## PF3D7_1459400, Uncharacterized protein, Plasmodium falciparum [Q8IKN7]

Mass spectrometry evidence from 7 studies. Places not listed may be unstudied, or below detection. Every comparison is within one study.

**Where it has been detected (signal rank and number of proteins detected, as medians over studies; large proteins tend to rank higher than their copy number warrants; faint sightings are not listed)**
* gametocytes	no. 150 of 4300 (1 study)
* cultured cells	no. 350 of 3500 (3 studies, 210 to 500)
* cultured cells (Plasmodium falciparum with Homo sapiens)	no. 450 of 2500 (1 study)
* asexual blood stage (Plasmodium falciparum with Homo sapiens)	no. 710 of 5900 (1 study)
* stage V gametocytes	no. 710 of 2300 (1 study)

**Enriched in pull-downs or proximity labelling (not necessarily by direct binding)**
* probe 1590 pull-down vs DMSO control, in probe pull-downs from saponin-freed Plasmodium falciparum 3D7 blood-stage parasites: quantified only in probe 1590 (n=3)
* probe 1591 pull-down vs DMSO control, in probe pull-downs from saponin-freed Plasmodium falciparum 3D7 blood-stage parasites: quantified only in probe 1591 (n=3)